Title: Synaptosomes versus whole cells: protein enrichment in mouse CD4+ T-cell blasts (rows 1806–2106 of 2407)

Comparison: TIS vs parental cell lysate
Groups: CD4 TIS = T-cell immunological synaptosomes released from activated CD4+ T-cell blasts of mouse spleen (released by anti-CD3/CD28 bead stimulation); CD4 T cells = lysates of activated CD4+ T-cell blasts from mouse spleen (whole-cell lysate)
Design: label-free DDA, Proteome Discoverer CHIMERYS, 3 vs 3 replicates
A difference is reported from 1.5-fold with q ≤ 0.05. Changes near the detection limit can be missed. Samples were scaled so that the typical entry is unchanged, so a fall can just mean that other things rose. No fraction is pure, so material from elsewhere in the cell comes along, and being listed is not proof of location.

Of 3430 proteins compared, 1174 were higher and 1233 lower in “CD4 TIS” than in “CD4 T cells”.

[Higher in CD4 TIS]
Dnajb6  3.8-fold
Arf4  3.8-fold
Snf8  3.8-fold
Kat2a  3.8-fold
Uqcrb  3.8-fold
IntS13  3.8-fold
Gsk3b  3.8-fold
Fnbp1  3.8-fold
Ykt6  3.8-fold
Gatad2b  3.8-fold
Stx6  3.8-fold
Evl  3.7-fold
Rab21  3.7-fold
Tprg1l  3.7-fold
Exosc8  3.7-fold
Arhgap45  3.7-fold
Cyria  3.6-fold
Stard4  3.6-fold
Pdcd6  3.6-fold
Echdc1  3.6-fold
Psmg4  3.5-fold
Sh3gl1  3.5-fold
Ywhag  3.5-fold
QNG1  3.5-fold
Sec23a  3.5-fold
Zmiz2  3.5-fold
Melk  3.5-fold
Rab1a  3.4-fold
Ammecr1  3.4-fold
Chd2  3.4-fold
Prkacb  3.4-fold
Ppm1h  3.4-fold
Peli1  3.4-fold
Ube2m  3.4-fold
Cdca3  3.4-fold
Usp47  3.4-fold
Eml2  3.4-fold
Prdx2  3.4-fold
Npm3  3.4-fold
Igf2bp3  3.4-fold
Thoc5  3.4-fold
Nudt4  3.4-fold
Gpaa1  3.4-fold
Slc11a2  3.3-fold
Naa40  3.3-fold
Capza2  3.3-fold
Ostf1  3.3-fold
Tnfaip8l2  3.3-fold
Ap2s1  3.3-fold
Lrrc1  3.3-fold
Myo9b  3.3-fold
Tssc4  3.3-fold
Svil  3.3-fold
Mbnl1  3.3-fold
Wwp2  3.3-fold
Htatip2  3.3-fold
Rbm4  3.3-fold
Naga  3.3-fold
Rock1  3.2-fold
Sri  3.2-fold
Pitpnb  3.2-fold
Nrp1  3.2-fold
Vasp  3.2-fold
Gmppa  3.2-fold
Rilpl1  3.2-fold
Tnk2  3.2-fold
Vti1b  3.2-fold
Ctdspl2  3.2-fold
Upf2  3.2-fold
Rab2a  3.2-fold
Slc25a40  3.2-fold
Bcam  3.2-fold
Cd81  3.2-fold
C2cd5  3.1-fold
Gdi1  3.1-fold
Parvg  3.1-fold
Ripk3  3.1-fold
Rmnd5a  3.1-fold
Prp4k  3.1-fold
Dok2  3.1-fold
Zpr1  3-fold
Dbnl  3-fold
Wnk1  3-fold
M6pr  3-fold
Uchl1  3-fold
Tlr1  3-fold
Ascc3  3-fold
Ccnl2  3-fold
Prkcb  3-fold
Rnf213  3-fold
Gbp6  3-fold
Vps25  3-fold
Ppp1cc  3-fold
Wbp2  3-fold
Tpm3  3-fold
Akt2  3-fold
Zyx  3-fold
Ywhaq  3-fold
Txk  2.9-fold
Oga  2.9-fold
Ctps1  2.9-fold
Ube2d2  2.9-fold
Sf1  2.9-fold
Srrm1  2.9-fold
Cyrib  2.9-fold
Mccc1  2.9-fold
Cc2d1a  2.9-fold
Paip2b  2.9-fold
Mkln1  2.9-fold
Armc8  2.9-fold
S1pr4  2.9-fold
Ywhae  2.9-fold
Lcp1  2.9-fold
Bcs1l  2.9-fold
Acap1  2.8-fold
Flnb  2.8-fold
Ube2o  2.8-fold
Ptk2b  2.8-fold
Mepce  2.8-fold
Otulin  2.8-fold
Gak  2.8-fold
Lnpk  2.8-fold
Anxa7  2.8-fold
Tes  2.8-fold
Ubac2  2.8-fold
Ythdc2  2.8-fold
Arhgap25  2.8-fold
Birc6  2.8-fold
Dennd4b  2.7-fold
Pdap1  2.7-fold
Cc2d1b  2.7-fold
Necap2  2.7-fold
Aldoa  2.7-fold
Usp8  2.7-fold
Coro2a  2.7-fold
Rfc4  2.7-fold
Ppil1  2.7-fold
Prc1  2.7-fold
Cdk5  2.7-fold
Elp6  2.7-fold
Traf2  2.6-fold
Pdlim5  2.6-fold
Mdh1  2.6-fold
Ppp2r1b  2.6-fold
Cap1  2.6-fold
Ambra1  2.6-fold
Brd4  2.6-fold
Map1lc3b  2.6-fold
Rapgef2  2.6-fold
Nploc4  2.6-fold
Ppp1r12a  2.6-fold

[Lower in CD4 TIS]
Syne1  2.7-fold
Tuba4a  2.7-fold
Xpo1  2.7-fold
Rars1  2.7-fold
Ttc39b  2.7-fold
Rps11  2.7-fold
Eif3l  2.6-fold
Ddost  2.6-fold
Ncapd3  2.6-fold
Triobp  2.6-fold
Fxr1  2.6-fold
Phb1  2.6-fold
Manf  2.6-fold
Eif2s1  2.6-fold
Igtp  2.6-fold
Upf1  2.6-fold
Cnot1  2.6-fold
Cdc73  2.6-fold
Rpl4  2.6-fold
Rbpj  2.6-fold
Psmd12  2.6-fold
Clpx  2.6-fold
Srrt  2.6-fold
Atp5pb  2.6-fold
Pfdn2  2.6-fold
Gtpbp1  2.6-fold
Suclg2  2.6-fold
Ddx3x  2.6-fold
Mta3  2.5-fold
Morf4l2  2.5-fold
Nfkb1  2.5-fold
Ppp6r1  2.5-fold
Mrps22  2.5-fold
RtcA  2.5-fold
Vdac2  2.5-fold
Pycard  2.5-fold
Ap3m1  2.5-fold
Ckb  2.5-fold
Ankrd17  2.5-fold
Eef1e1  2.5-fold
Polr2b  2.5-fold
Carnmt1  2.5-fold
Arcn1  2.5-fold
Psmb8  2.5-fold
Rps20  2.5-fold
Ptpn1  2.5-fold
Rpl11  2.5-fold
Rpl35  2.4-fold
Scaf8  2.4-fold
Tm9sf2  2.4-fold
Phip  2.4-fold
Far1  2.4-fold
Eif4g2  2.4-fold
Dctn3  2.4-fold
Ovca2  2.4-fold
Abcf1  2.4-fold
Eef1d  2.4-fold
Arhgef2  2.4-fold
Itpa  2.4-fold
Aldh2  2.4-fold
Orc3  2.4-fold
Tpp2  2.4-fold
Slc25a4  2.4-fold
Phb2  2.4-fold
Dpp9  2.4-fold
Cyc1  2.4-fold
Tpt1  2.4-fold
Rplp0  2.4-fold
Dync1li1  2.4-fold
Prps1  2.4-fold
Iars1  2.4-fold
Sar1b  2.4-fold
Atp5f1c  2.4-fold
Rpl34  2.4-fold
Prpf19  2.4-fold
Luc7l3  2.3-fold
Slc25a5  2.3-fold
Impdh2  2.3-fold
Hexb  2.3-fold
Wdhd1  2.3-fold
Calr  2.3-fold
Nars1  2.3-fold
Psmd4  2.3-fold
Cox4i1  2.3-fold
Eif1ax  2.3-fold
Hdlbp  2.3-fold
Shmt2  2.3-fold
Ppp6r3  2.3-fold
Tbcb  2.3-fold
Brix1  2.3-fold
Rps4x  2.3-fold
Rpl19  2.3-fold
Stim1  2.3-fold
Slc25a22  2.3-fold
Kif2a  2.3-fold
Macf1  2.3-fold
Tap2  2.3-fold
Srrm2  2.3-fold
Exosc10  2.3-fold
Psma1  2.3-fold
Psmb7  2.3-fold
Fam111a  2.3-fold
Eif2a  2.3-fold
Thumpd3  2.2-fold
Sfxn1  2.2-fold
Lrrc47  2.2-fold
Smpd4  2.2-fold
Slc25a3  2.2-fold
Smc4  2.2-fold
Erp29  2.2-fold
Rpl14  2.2-fold
U2surp  2.2-fold
Ddx1  2.2-fold
Vcp  2.2-fold
Pdia3  2.2-fold
Rangap1  2.2-fold
Las1l  2.2-fold
Snrnp70  2.2-fold
Nsd1  2.2-fold
Clip1  2.2-fold
Mrps34  2.2-fold
Ruvbl2  2.2-fold
Rpl12  2.2-fold
Vdac1  2.1-fold
Strap  2.1-fold
Rpn1  2.1-fold
Ssr1  2.1-fold
Rtcb  2.1-fold
Herc4  2.1-fold
Cherp  2.1-fold
Hspbp1  2.1-fold
Znrd2  2.1-fold
Hsp90b1  2.1-fold
Pepd  2.1-fold
Coasy  2.1-fold
Psmd3  2.1-fold
Lmnb2  2.1-fold
Psmb2  2.1-fold
Ahcy  2.1-fold
Psmc1  2.1-fold
Usp14  2.1-fold
Rad23b  2.1-fold
Apobec3  2.1-fold
RTRAF  2.1-fold
Dctn1  2.1-fold
Rcor1  2.1-fold
Chm  2-fold
Stt3b  2-fold
Nup88  2-fold
Acly  2-fold